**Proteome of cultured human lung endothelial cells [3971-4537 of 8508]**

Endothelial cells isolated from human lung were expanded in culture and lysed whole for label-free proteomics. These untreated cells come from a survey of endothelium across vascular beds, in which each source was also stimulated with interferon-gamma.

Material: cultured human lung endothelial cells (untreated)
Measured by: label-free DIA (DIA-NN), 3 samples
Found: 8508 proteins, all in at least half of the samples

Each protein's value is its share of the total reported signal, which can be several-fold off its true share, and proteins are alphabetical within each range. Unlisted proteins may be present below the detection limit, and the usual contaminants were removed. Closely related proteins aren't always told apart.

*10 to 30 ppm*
AACS (Acetoacetyl-CoA synthetase); AAGAB (Alpha- and gamma-adaptin-binding protein p34); AAMP (Angio-associated migratory cell protein); AARS2 (Alanine--tRNA ligase, mitochondrial); ABCD1 (ATP-binding cassette sub-family D member 1); ABCG2 (Broad substrate specificity ATP-binding cassette transporter ABCG2); ABRAXAS2 (BRISC complex subunit Abraxas 2); ABT1 (Activator of basal transcription 1); ACADS (Short-chain specific acyl-CoA dehydrogenase, mitochondrial); ACBD6 (Acyl-CoA-binding domain-containing protein 6); ACOT8 (Acyl-coenzyme A thioesterase 8); ACSF2 (Medium-chain acyl-CoA ligase ACSF2, mitochondrial); ADAMTSL1 (ADAMTS-like protein 1); ADGRL2 (Adhesion G protein-coupled receptor L2); AFG2A (ATPase family gene 2 protein homolog A); AGPAT3 (1-acyl-sn-glycerol-3-phosphate acyltransferase gamma); AKAP13 (A-kinase anchor protein 13); AKAP8 (A-kinase anchor protein 8); ALG11 (GDP-Man:Man(3)GlcNAc(2)-PP-Dol alpha-1,2-mannosyltransferase).
ALG8 (Dolichyl pyrophosphate Glc1Man9GlcNAc2 alpha-1,3-glucosyltransferase); ALG9 (Alpha-1,2-mannosyltransferase ALG9); ANAPC5 (Anaphase-promoting complex subunit 5); ANAPC7 (Anaphase-promoting complex subunit 7); ANKRD50 (Ankyrin repeat domain-containing protein 50); APAF1 (Apoptotic protease-activating factor 1); APOL3 (Apolipoprotein L3); ARFGEF2 (Brefeldin A-inhibited guanine nucleotide-exchange protein 2); ARHGAP27 (Rho GTPase-activating protein 27); ARHGAP35 (Rho GTPase-activating protein 35); ARHGEF18 (Rho guanine nucleotide exchange factor 18); ARHGEF28 (Rho guanine nucleotide exchange factor 28); ARHGEF6 (Rho guanine nucleotide exchange factor 6); ARID1A (AT-rich interactive domain-containing protein 1A); ARMC1 (Armadillo repeat-containing protein 1); ASRGL1 (Isoaspartyl peptidase/L-asparaginase); ATE1 (Arginyl-tRNA--protein transferase 1); ATF7IP (Activating transcription factor 7-interacting protein 1); ATG13 (Autophagy-related protein 13).
ATP2B1 (Plasma membrane calcium-transporting ATPase 1); ATP2C1 (Calcium-transporting ATPase type 2C member 1); ATP6V0A2 (V-type proton ATPase 116 kDa subunit a 2); ATP8B1 (Phospholipid-transporting ATPase IC); ATP9A (Probable phospholipid-transporting ATPase IIA); ATRN (Attractin); BCKDHA (2-oxoisovalerate dehydrogenase subunit alpha, mitochondrial); BCL7C (B-cell CLL/lymphoma 7 protein family member C); BLOC1S1 (Biogenesis of lysosome-related organelles complex 1 subunit 1); BLOC1S4 (Biogenesis of lysosome-related organelles complex 1 subunit 4); BMP2K (BMP-2-inducible protein kinase); BNIP2 (BCL2/adenovirus E1B 19 kDa protein-interacting protein 2); BOD1 (Biorientation of chromosomes in cell division protein 1); BORCS6 (BLOC-1-related complex subunit 6); BRAP (BRCA1-associated protein); BRD3 (Bromodomain-containing protein 3); BRI3 (Membrane protein BRI3); C14orf119 (Uncharacterized protein C14orf119); C17orf75 (Protein Njmu-R1).
C19orf25 (UPF0449 protein C19orf25); C1orf50 (Uncharacterized protein C1orf50); C4A (Complement C4-A); C6orf120 (UPF0669 protein C6orf120); CALHM5 (Calcium homeostasis modulator protein 5); CAMK2B/CAMK2G (Calcium/calmodulin-dependent protein kinase type II subunit beta); CAMKK2 (Calcium/calmodulin-dependent protein kinase kinase 2); CAMLG (Guided entry of tail-anchored proteins factor CAMLG); CAMSAP2 (Calmodulin-regulated spectrin-associated protein 2); CASK (Peripheral plasma membrane protein CASK); CASKIN2 (Caskin-2); CBLL1 (E3 ubiquitin-protein ligase Hakai); CCDC71 (Coiled-coil domain-containing protein 71); CCDC90B (Coiled-coil domain-containing protein 90B, mitochondrial); CCDC92 (Coiled-coil domain-containing protein 92); CCNYL1 (Cyclin-Y-like protein 1); CD40 (Tumor necrosis factor receptor superfamily member 5); CD99L2 (CD99 antigen-like protein 2); CDC16 (Cell division cycle protein 16 homolog).
CDC23 (Cell division cycle protein 23 homolog); CDC34 (Ubiquitin-conjugating enzyme E2 R1); CDC40 (Pre-mRNA-processing factor 17); CDC42EP4 (Cdc42 effector protein 4); CDK7 (Cyclin-dependent kinase 7); CDKN2AIP (CDKN2A-interacting protein); CDR2L (Cerebellar degeneration-related protein 2-like); CERCAM (Inactive glycosyltransferase 25 family member 3); CGGBP1 (CGG triplet repeat-binding protein 1); CHCHD6 (MICOS complex subunit MIC25); CHD1L (Chromodomain-helicase-DNA-binding protein 1-like); CHD3 (Chromodomain-helicase-DNA-binding protein 3); CHKB (Choline/ethanolamine kinase); CHMP7 (Charged multivesicular body protein 7); CHPF2 (Chondroitin sulfate glucuronyltransferase); CHURC1 (Protein Churchill); CIAO2A (Cytosolic iron-sulfur assembly component 2A); CLCN7 (H(+)/Cl(-) exchange transporter 7); CMC2 (COX assembly mitochondrial protein 2 homolog).
CNOT11 (CCR4-NOT transcription complex subunit 11); COG6 (Conserved oligomeric Golgi complex subunit 6); COL13A1 (Collagen alpha-1(XIII) chain); COL3A1 (Collagen alpha-1(III) chain); COMMD4 (COMM domain-containing protein 4); COMMD6 (COMM domain-containing protein 6); COQ9 (Ubiquinone biosynthesis protein COQ9, mitochondrial); COX19 (Cytochrome c oxidase assembly protein COX19); CREB1 (Cyclic AMP-responsive element-binding protein 1); CRIM1 (Cysteine-rich motor neuron 1 protein); CRNKL1 (Crooked neck-like protein 1); CRTC1 (CREB-regulated transcription coactivator 1); CTDP1 (RNA polymerase II subunit A C-terminal domain phosphatase); CTSS (Cathepsin S); CYP27A1 (Sterol 26-hydroxylase, mitochondrial); DCBLD2 (Discoidin, CUB and LCCL domain-containing protein 2); DCUN1D5 (DCN1-like protein 5); DDHD2 (Triacylglycerol hydrolase DDHD2); DENND3 (DENN domain-containing protein 3).
DHFR (Dihydrofolate reductase); DHODH (Dihydroorotate dehydrogenase (quinone), mitochondrial); DHPS (Deoxyhypusine synthase); DHRS4L2/DHRS4 (Dehydrogenase/reductase SDR family member 4-like 2); DHX29 (ATP-dependent RNA helicase DHX29); DHX57 (Putative ATP-dependent RNA helicase DHX57); DIDO1 (Death-inducer obliterator 1); DIP2B (Disco-interacting protein 2 homolog B); DIPK1B (Divergent protein kinase domain 1B); DNMT1 (DNA (cytosine-5)-methyltransferase 1); DNTTIP2 (Deoxynucleotidyltransferase terminal-interacting protein 2); DPCD (Protein DPCD); DPF2 (Zinc finger protein ubi-d4); ECSCR (Endothelial cell-specific chemotaxis regulator); EEFSEC (Selenocysteine-specific elongation factor); EIF2AK4 (eIF-2-alpha kinase GCN2); ELAPOR2 (Endosome/lysosome-associated apoptosis and autophagy regulator family member 2); ELOVL5 (Very long chain fatty acid elongase 5); ELP5 (Elongator complex protein 5).
EPB41 (Protein 4.1); EPHX4 (Epoxide hydrolase 4); EPM2AIP1 (EPM2A-interacting protein 1); ERCC4 (DNA repair endonuclease XPF); ERLEC1 (Endoplasmic reticulum lectin 1); EVI5 (Ecotropic viral integration site 5 protein homolog); EXOSC5 (Exosome complex component RRP46); EXT2 (Exostosin-2); F8 (Coagulation factor VIII); FADS1 (Acyl-CoA (8-3)-desaturase); FADS2 (Acyl-CoA 6-desaturase); FAM114A2 (Protein FAM114A2); FAM118B (Protein FAM118B); FAM171A2 (Protein FAM171A2); FAM32A (Protein FAM32A); FAM43A (Protein FAM43A); FAM91A1 (Protein FAM91A1); FAR1 (Fatty acyl-CoA reductase 1); FAR2 (Fatty acyl-CoA reductase 2).
FARP1 (FERM, ARHGEF and pleckstrin domain-containing protein 1); FARS2 (Phenylalanine--tRNA ligase, mitochondrial); FAS (Tumor necrosis factor receptor superfamily member 6); FASTKD5 (FAST kinase domain-containing protein 5, mitochondrial); FBXL18 (F-box/LRR-repeat protein 18); FBXL8 (F-box/LRR-repeat protein 8); FBXO22 (F-box only protein 22); FCHO2 (F-BAR domain only protein 2); FER (Tyrosine-protein kinase Fer); FILIP1 (Filamin-A-interacting protein 1); FITM2 (Acyl-coenzyme A diphosphatase FITM2); FMR1 (Fragile X messenger ribonucleoprotein 1); FN3K (Fructosamine-3-kinase); FNTB (Protein farnesyltransferase subunit beta); FOXK2 (Forkhead box protein K2); FOXO1 (Forkhead box protein O1); FPGS (Folylpolyglutamate synthase, mitochondrial); FPGT (Fucose-1-phosphate guanylyltransferase); FRG1 (Protein FRG1).
FRMD5 (FERM domain-containing protein 5); GABPA (GA-binding protein alpha chain); GALM (Galactose mutarotase); GALT (Galactose-1-phosphate uridylyltransferase); GCA (Grancalcin); GEMIN4 (Gem-associated protein 4); GGNBP2 (Gametogenetin-binding protein 2); GLMN (Glomulin); GLT8D1 (Glycosyltransferase 8 domain-containing protein 1); GNG10 (Guanine nucleotide-binding protein G(I)/G(S)/G(O) subunit gamma-10); GOLGA1 (Golgin subfamily A member 1); GOLGA5 (Golgin subfamily A member 5); GPHN (Gephyrin); GPKOW (G-patch domain and KOW motifs-containing protein); GPN1 (GPN-loop GTPase 1); GPR107 (Protein GPR107); GPR143 (G-protein coupled receptor 143); GPRC5A (Retinoic acid-induced protein 3); GPSM1 (G-protein-signaling modulator 1).
GSKIP (GSK3B-interacting protein); GSTM2 (Glutathione S-transferase Mu 2); GTF2B (Transcription initiation factor IIB); GTF2E1 (General transcription factor IIE subunit 1); GTF2E2 (Transcription initiation factor IIE subunit beta); GTF3C1 (General transcription factor 3C polypeptide 1); GTF3C4 (General transcription factor 3C polypeptide 4); GTPBP10 (GTP-binding protein 10); HEATR3 (HEAT repeat-containing protein 3); HECW2 (E3 ubiquitin-protein ligase HECW2); HLA-E (HLA class I histocompatibility antigen, alpha chain E); HMG20A (High mobility group protein 20A); HMGCS1 (Hydroxymethylglutaryl-CoA synthase, cytoplasmic); HPS6 (BLOC-2 complex member HPS6); HSD17B11 (Estradiol 17-beta-dehydrogenase 11); HSF1 (Heat shock factor protein 1); HSPBP1 (Hsp70-binding protein 1); HTATIP2 (Protein HTATIP2); HTT (Huntingtin).
HYCC1 (Hyccin); IFI35 (Interferon-induced 35 kDa protein); INPP5K (Inositol polyphosphate 5-phosphatase K); INTS11 (Integrator complex subunit 11); INTS13 (Integrator complex subunit 13); INTS2 (Integrator complex subunit 2); INTS3 (Integrator complex subunit 3); INTS4 (Integrator complex subunit 4); INTS9 (Integrator complex subunit 9); IPO11 (Importin-11); IRAK4 (Interleukin-1 receptor-associated kinase 4); ISY1 (Pre-mRNA-splicing factor ISY1 homolog); ITCH (E3 ubiquitin-protein ligase Itchy homolog); ITPKB (Inositol-trisphosphate 3-kinase B); JAGN1 (Protein jagunal homolog 1); KATNAL1 (Katanin p60 ATPase-containing subunit A-like 1); KDM4B (Lysine-specific demethylase 4B); KIAA1143 (Uncharacterized protein KIAA1143); KIN (DNA/RNA-binding protein KIN17).
KLC2 (Kinesin light chain 2); KLHL9/KLHL13 (Kelch-like protein 9); KRAS (GTPase KRas); KSR1 (Kinase suppressor of Ras 1); LAMTOR4 (Ragulator complex protein LAMTOR4); LDAF1 (Lipid droplet assembly factor 1); LHFPL2 (LHFPL tetraspan subfamily member 2 protein); LIG1 (DNA ligase 1); LIG3 (DNA ligase 3); LIMK2 (LIM domain kinase 2); LRRC8D (Volume-regulated anion channel subunit LRRC8D); LRSAM1 (E3 ubiquitin-protein ligase LRSAM1); LTBP2 (Latent-transforming growth factor beta-binding protein 2); LTN1 (E3 ubiquitin-protein ligase listerin); LYRM4 (LYR motif-containing protein 4); MAD1L1 (Mitotic spindle assembly checkpoint protein MAD1); MAEA (E3 ubiquitin-protein transferase MAEA); MAFF (Transcription factor MafF); MAGED1 (Melanoma-associated antigen D1).
MAGI1 (Membrane-associated guanylate kinase, WW and PDZ domain-containing protein 1); MAN1B1 (Endoplasmic reticulum mannosyl-oligosaccharide 1,2-alpha-mannosidase); MAN2A2 (Alpha-mannosidase 2x); MAOB (Amine oxidase [flavin-containing] B); MAP2 (Microtubule-associated protein 2); MAP3K11 (Mitogen-activated protein kinase kinase kinase 11); MARK2 (Serine/threonine-protein kinase MARK2); MATN2 (Matrilin-2); MBD3 (Methyl-CpG-binding domain protein 3); MBLAC2 (Acyl-coenzyme A thioesterase MBLAC2); MCAT (Malonyl-CoA-acyl carrier protein transacylase, mitochondrial); MCC (Colorectal mutant cancer protein); MCM3AP (Germinal-center associated nuclear protein); MDP1 (Magnesium-dependent phosphatase 1); MEA1 (Male-enhanced antigen 1); MECP2 (Methyl-CpG-binding protein 2); MECR (Enoyl-[acyl-carrier-protein] reductase, mitochondrial); MED17 (Mediator of RNA polymerase II transcription subunit 17); MED24 (Mediator of RNA polymerase II transcription subunit 24).
MEF2D (Myocyte-specific enhancer factor 2D); METTL13 (eEF1A lysine and N-terminal methyltransferase); MFGE8 (Lactadherin); Mgu (Uroporphyrinogen-III synthase); MICU1 (Calcium uptake protein 1, mitochondrial); MINDY3 (Ubiquitin carboxyl-terminal hydrolase MINDY-3); MIPEP (Mitochondrial intermediate peptidase); MMTAG2 (Multiple myeloma tumor-associated protein 2); MORC3 (MORC family CW-type zinc finger protein 3); MRGBP (MRG/MORF4L-binding protein); MRPL10 (Large ribosomal subunit protein uL10m); MRPS21 (Small ribosomal subunit protein bS21m); MRPS26 (Small ribosomal subunit protein mS26); MSRA (Mitochondrial peptide methionine sulfoxide reductase); MSTO1 (Protein misato homolog 1); MTARC2 (Mitochondrial amidoxime reducing component 2); MTG1 (Mitochondrial ribosome-associated GTPase 1); MTSS1 (Protein MTSS 1); MVD (Diphosphomevalonate decarboxylase).
MYO18A (Unconventional myosin-XVIIIa); N4BP3 (NEDD4-binding protein 3); NAA40 (N-alpha-acetyltransferase 40); NAP1L5 (Nucleosome assembly protein 1-like 5); NARS2 (Asparaginyl-tRNA synthetase); NCAPG (Condensin complex subunit 3); NCBP3 (Nuclear cap-binding protein subunit 3); NCOA7 (Nuclear receptor coactivator 7); NCS1 (Neuronal calcium sensor 1); NDC1 (Nucleoporin NDC1); NDUFAF7 (Protein arginine methyltransferase NDUFAF7, mitochondrial); NDUFC1 (NADH dehydrogenase [ubiquinone] 1 subunit C1, mitochondrial); NEDD4 (E3 ubiquitin-protein ligase NEDD4); NEK7 (Serine/threonine-protein kinase Nek7); NEU1 (Sialidase-1); NFIC (Nuclear factor 1 C-type); NFKBIE (NF-kappa-B inhibitor epsilon); NFRKB (Nuclear factor related to kappa-B-binding protein); NIP7 (60S ribosome subunit biogenesis protein NIP7 homolog).
NIPBL (Nipped-B-like protein); NISCH (Nischarin); NKRF (NF-kappa-B-repressing factor); NLE1 (Notchless protein homolog 1); NMI (N-myc-interactor); NMRK1 (Nicotinamide riboside kinase 1); NOMO2 (BOS complex subunit NOMO2); NOP14 (Nucleolar protein 14); NOP9 (Nucleolar protein 9); NPM3 (Nucleoplasmin-3); NRBF2 (Nuclear receptor-binding factor 2); NRF1 (Nuclear respiratory factor 1); NRM (Nurim); NT5C (5'(3')-deoxyribonucleotidase, cytosolic type); NUMBL (Numb-like protein); NXT2/NXT1 (NTF2-related export protein 2); OAS3 (2'-5'-oligoadenylate synthase 3); OCRL (Inositol polyphosphate 5-phosphatase OCRL); OS9 (Protein OS-9).
OTUD6B (Deubiquitinase OTUD6B); OTULIN (Ubiquitin thioesterase otulin); P3H2 (Prolyl 3-hydroxylase 2); P4HA3 (Prolyl 4-hydroxylase subunit alpha-3); PANK4 (4'-phosphopantetheine phosphatase); PARP12 (Protein mono-ADP-ribosyltransferase PARP12); PATL1 (Protein PAT1 homolog 1); PC (Pyruvate carboxylase, mitochondrial); PCDHGA12/PCDHGC3/PCDHGB4/… (Protocadherin gamma-A12); PCM1 (Pericentriolar material 1 protein); PCNT (Pericentrin); PDE6D (Retinal rod rhodopsin-sensitive cGMP 3',5'-cyclic phosphodiesterase subunit delta); PDLIM2 (PDZ and LIM domain protein 2); PDXP (Chronophin); PEX19 (Peroxisomal biogenesis factor 19); PEX5 (Peroxisomal targeting signal 1 receptor); PHC2 (Polyhomeotic-like protein 2); PHF14 (PHD finger protein 14); PHYKPL (5-phosphohydroxy-L-lysine phospho-lyase).
PIGG (GPI ethanolamine phosphate transferase 2, catalytic subunit); PIGK (GPI-anchor transamidase); PIP4K2B (Phosphatidylinositol 5-phosphate 4-kinase type-2 beta); PIP5K1C (Phosphatidylinositol 4-phosphate 5-kinase type-1 gamma); PITPNC1 (Cytoplasmic phosphatidylinositol transfer protein 1); PLAU (Urokinase-type plasminogen activator); PLCD3 (1-phosphatidylinositol 4,5-bisphosphate phosphodiesterase delta-3); PLEKHF1 (Pleckstrin homology domain-containing family F member 1); PLEKHM1 (Pleckstrin homology domain-containing family M member 1); PNPLA2 (Patatin-like phospholipase domain-containing protein 2); POGZ (Pogo transposable element with ZNF domain); POLD1 (DNA polymerase delta catalytic subunit); POLD2 (DNA polymerase delta subunit 2); POLR2H (DNA-directed RNA polymerases I, II, and III subunit RPABC3); POLR2M (DNA-directed RNA polymerase II subunit GRINL1A); POLR3E (DNA-directed RNA polymerase III subunit RPC5); POM121C/POM121 (Nuclear envelope pore membrane protein POM 121C); POMP (Proteasome maturation protein); PPFIA1 (Liprin-alpha-1).
PPHLN1 (Periphilin-1); PPIL4 (Peptidyl-prolyl cis-trans isomerase-like 4); PPM1B (Protein phosphatase 1B); PPP1R11 (E3 ubiquitin-protein ligase PPP1R11); PPP1R13B (Apoptosis-stimulating of p53 protein 1); PPP1R2 (Protein phosphatase inhibitor 2); PPP1R21 (Protein phosphatase 1 regulatory subunit 21); PPP1R9B (Neurabin-2); PPP2R1B (Serine/threonine-protein phosphatase 2A 65 kDa regulatory subunit A beta isoform); PPP2R5A (Serine/threonine-protein phosphatase 2A 56 kDa regulatory subunit alpha isoform); PPP2R5C (Serine/threonine-protein phosphatase 2A 56 kDa regulatory subunit gamma isoform); PPP6R1 (Serine/threonine-protein phosphatase 6 regulatory subunit 1); PRKACB (cAMP-dependent protein kinase catalytic subunit beta); PRRC2A (Protein PRRC2A); PRXL2B (Prostamide/prostaglandin F synthase); PSTPIP2 (Proline-serine-threonine phosphatase-interacting protein 2); PTK7 (Inactive tyrosine-protein kinase 7); PTPN9 (Tyrosine-protein phosphatase non-receptor type 9); PTPRA (Receptor-type tyrosine-protein phosphatase alpha).
PTPRF (Receptor-type tyrosine-protein phosphatase F); PUS1 (Pseudouridylate synthase 1 homolog); PXMP2 (Peroxisomal membrane protein 2); PYGM (Glycogen phosphorylase, muscle form); QPCTL (Glutaminyl-peptide cyclotransferase-like protein); QRSL1 (Glutamyl-tRNA(Gln) amidotransferase subunit A, mitochondrial); QSOX1 (Sulfhydryl oxidase 1); RAB12 (Ras-related protein Rab-12); RAB23 (Ras-related protein Rab-23); RAB34 (Ras-related protein Rab-34); RAB3A (Ras-related protein Rab-3A); RAB4B (Ras-related protein Rab-4B); RABEP1 (Rab GTPase-binding effector protein 1); RABEPK (Rab9 effector protein with kelch motifs); RABGAP1L (Rab GTPase-activating protein 1-like); RAI1 (Retinoic acid-induced protein 1); RALGAPA2 (Ral GTPase-activating protein subunit alpha-2); RANBP9 (Ran-binding protein 9); RAPGEF1 (Rap guanine nucleotide exchange factor 1).
RASA3 (Ras GTPase-activating protein 3); RB1 (Retinoblastoma-associated protein); RBBP5 (Retinoblastoma-binding protein 5); RBM12B (RNA-binding protein 12B); RBM19 (Probable RNA-binding protein 19); RBM34 (RNA-binding protein 34); RBMS3 (RNA-binding motif, single-stranded-interacting protein 3); RBPMS (RNA-binding protein with multiple splicing); RDH13 (Retinol dehydrogenase 13); RDH14 (Retinol dehydrogenase 14); RETREG2 (Reticulophagy regulator 2); RFC4 (Replication factor C subunit 4); RGS10 (Regulator of G-protein signaling 10); RGS19 (Regulator of G-protein signaling 19); RICTOR (Rapamycin-insensitive companion of mTOR); RIDA (2-iminobutanoate/2-iminopropanoate deaminase); RIN2 (Ras and Rab interactor 2); RIOX1 (Ribosomal oxygenase 1); RIPK1 (Receptor-interacting serine/threonine-protein kinase 1).
RIPK2 (Receptor-interacting serine/threonine-protein kinase 2); RNASEH2C (Ribonuclease H2 subunit C); RNF2 (E3 ubiquitin-protein ligase RING2); RNF214 (RING finger protein 214); RNF40 (E3 ubiquitin-protein ligase BRE1B); RPL22L1 (Ribosomal protein eL22-like); RPP40 (Ribonuclease P protein subunit p40); RPRD2 (Regulation of nuclear pre-mRNA domain-containing protein 2); RPS6KA4 (Ribosomal protein S6 kinase alpha-4); RTF2 (Replication termination factor 2); SACS (Sacsin); SCAF4 (SR-related and CTD-associated factor 4); SCAF8 (SR-related and CTD-associated factor 8); SCARB1 (Scavenger receptor class B member 1); SCO2 (Protein SCO2 homolog, mitochondrial); SCRN3 (Secernin-3); SDSL (Serine dehydratase-like); SEC22A (Vesicle-trafficking protein SEC22a); SEH1L (Nucleoporin SEH1).
SELENOM (Selenoprotein M); SELENOT (Thioredoxin reductase-like selenoprotein T); SEPHS2 (Selenide, water dikinase 2); SERINC1 (Serine incorporator 1); SHKBP1 (SH3KBP1-binding protein 1); SHMT1 (Serine hydroxymethyltransferase, cytosolic); SHTN1 (Shootin-1); SIK3 (Serine/threonine-protein kinase SIK3); SIRT5 (NAD-dependent protein deacylase sirtuin-5, mitochondrial); SLC12A4 (Solute carrier family 12 member 4); SLC25A15 (Mitochondrial ornithine transporter 1); SLC25A29 (Mitochondrial basic amino acids transporter); SLC27A1 (Long-chain fatty acid transport protein 1); SLC27A3 (Long-chain fatty acid transport protein 3); SLC35E1 (Solute carrier family 35 member E1); SLC38A7 (Sodium-coupled neutral amino acid transporter 7); SLC4A1AP (Kanadaptin); SLC66A3 (Solute carrier family 66 member 3); SLC7A1 (High affinity cationic amino acid transporter 1).
SLC9A1 (Sodium/hydrogen exchanger 1); SLFN11 (Schlafen family member 11); SMAD3 (Mothers against decapentaplegic homolog 3); SMAD4 (Mothers against decapentaplegic homolog 4); SMARCA1 (SWI/SNF-related matrix-associated actin-dependent regulator of chromatin subfamily A member 1); SMCHD1 (Structural maintenance of chromosomes flexible hinge domain-containing protein 1); SMYD5 (Protein-lysine N-trimethyltransferase SMYD5); SNUPN (Snurportin-1); SNX8 (Sorting nexin-8); SPAST (Spastin); SPATA20 (Spermatogenesis-associated protein 20); SPATS2L (SPATS2-like protein); SPRYD4 (SPRY domain-containing protein 4); SPRYD7 (SPRY domain-containing protein 7); SRR (Serine racemase); SSH3 (Protein phosphatase Slingshot homolog 3); ST6GALNAC3 (Alpha-N-acetylgalactosaminide alpha-2,6-sialyltransferase 3); STAG2 (Cohesin subunit SA-2); STAMBP (STAM-binding protein).
STC1 (Stanniocalcin-1); STK11IP (Serine/threonine-protein kinase 11-interacting protein); STK26 (Serine/threonine-protein kinase 26); STK39 (STE20/SPS1-related proline-alanine-rich protein kinase); SUMO2 (Small ubiquitin-related modifier 2); SYNE1 (Nesprin-1); SYNRG (Synergin gamma); SYTL4 (Synaptotagmin-like protein 4); SYVN1 (E3 ubiquitin-protein ligase synoviolin); TACC2 (Transforming acidic coiled-coil-containing protein 2); TAOK2 (Serine/threonine-protein kinase TAO2); TAP2 (Antigen peptide transporter 2); TATDN1 (Deoxyribonuclease TATDN1); TBC1D17 (TBC1 domain family member 17); TBL1XR1 (F-box-like/WD repeat-containing protein TBL1XR1); TCEAL3 (Transcription elongation factor A protein-like 3); TCF4 (Transcription factor 4); TCP11L1 (T-complex protein 11-like protein 1); TECPR1 (Tectonin beta-propeller repeat-containing protein 1).
TFDP1 (Transcription factor Dp-1); TFIP11 (Tuftelin-interacting protein 11); TGFBI (Transforming growth factor-beta-induced protein ig-h3); TGFBRAP1 (Transforming growth factor-beta receptor-associated protein 1); THOC3 (THO complex subunit 3); TK2 (Thymidine kinase 2, mitochondrial); TLCD3A (TLC domain-containing protein 3A); TLE1 (Transducin-like enhancer protein 1); TMCC3 (Transmembrane and coiled-coil domain protein 3); TMEM102 (Transmembrane protein 102); TMEM104 (Transmembrane protein 104); TMEM161A (Transmembrane protein 161A); TMEM222 (Transmembrane protein 222); TMEM70 (Transmembrane protein 70, mitochondrial); TMF1 (TATA element modulatory factor); TMT1A (Thiol S-methyltransferase TMT1A); TMTC3 (Protein O-mannosyl-transferase TMTC3); TNFRSF10C (Tumor necrosis factor receptor superfamily member 10C); TNIK (TRAF2 and NCK-interacting protein kinase).
TOX4 (TOX high mobility group box family member 4); TP53BP2 (Apoptosis-stimulating of p53 protein 2); TPD52 (Tumor protein D52); TRAF6 (TNF receptor-associated factor 6); TRAPPC8 (Trafficking protein particle complex subunit 8); TRIM16 (Tripartite motif-containing protein 16); TRIM65 (E3 ubiquitin-protein ligase TRIM65); TRIO (Triple functional domain protein); TRMT1 (tRNA (guanine(26)-N(2))-dimethyltransferase); TRMT2A (tRNA (uracil-5-)-methyltransferase homolog A); TRMT5 (tRNA (guanine(37)-N(1))-methyltransferase); TRNT1 (CCA tRNA nucleotidyltransferase 1, mitochondrial); TSC22D1 (TSC22 domain family protein 1); TTC19 (Tetratricopeptide repeat protein 19, mitochondrial); TTC9C (Tetratricopeptide repeat protein 9C); TUBGCP4 (Gamma-tubulin complex component 4); TVP23B (Golgi apparatus membrane protein TVP23 homolog B); TWSG1 (Twisted gastrulation protein homolog 1); UBA5 (Ubiquitin-like modifier-activating enzyme 5).
UBAC2 (Ubiquitin-associated domain-containing protein 2); UBE2B (Ubiquitin-conjugating enzyme E2 B); UBQLN2 (Ubiquilin-2); UEVLD (Ubiquitin-conjugating enzyme E2 variant 3); UPP1 (Uridine phosphorylase 1); UQCC2 (Ubiquinol-cytochrome c reductase complex assembly factor 2); UQCR10 (Cytochrome b-c1 complex subunit 9); USE1 (Vesicle transport protein USE1); USP4 (Ubiquitin carboxyl-terminal hydrolase 4); USP48 (Ubiquitin carboxyl-terminal hydrolase 48); VHL (von Hippel-Lindau disease tumor suppressor); VMA12 (Vacuolar ATPase assembly protein VMA12); VPS13A (Intermembrane lipid transfer protein VPS13A); VPS36 (Vacuolar protein-sorting-associated protein 36); VTI1A (Vesicle transport through interaction with t-SNAREs homolog 1A); WASHC2A/WASHC2C (WASH complex subunit 2A); WDR26 (WD repeat-containing protein 26); WDR4 (tRNA (guanine-N(7)-)-methyltransferase non-catalytic subunit WDR4); WDR6 (tRNA (34-2'-O)-methyltransferase regulator WDR6).
WDR74 (WD repeat-containing protein 74); WIPI2 (WD repeat domain phosphoinositide-interacting protein 2); WRNIP1 (ATPase WRNIP1); XPC (DNA repair protein complementing XP-C cells); XPO4 (Exportin-4); XRCC4 (DNA repair protein XRCC4); YEATS2 (YEATS domain-containing protein 2); YJU2 (Splicing factor YJU2); YTHDC2 (3'-5' RNA helicase YTHDC2); YY1 (Transcriptional repressor protein YY1); YY2/YY1 (Transcription factor YY2); ZC3H18 (Zinc finger CCCH domain-containing protein 18); ZFAND1 (AN1-type zinc finger protein 1); ZMYND8 (MYND-type zinc finger-containing chromatin reader ZMYND8); ZNF622 (Cytoplasmic 60S subunit biogenesis factor ZNF622); ZNHIT2 (Zinc finger HIT domain-containing protein 2).